== Oleuropeic acid ==

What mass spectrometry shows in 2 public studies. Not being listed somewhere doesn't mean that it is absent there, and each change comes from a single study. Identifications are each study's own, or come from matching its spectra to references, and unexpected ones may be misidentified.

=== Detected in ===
- mother bulb (Corydalis yanhusuo) [1 study]
- son bulb (Corydalis yanhusuo) [1 study]
- fruit (Prunus armeniaca) [1 study]

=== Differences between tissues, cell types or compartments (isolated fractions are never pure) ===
- Corydalis yanhusuo | son bulb vs mother bulb, expansion period | 1.7× higher (n=3)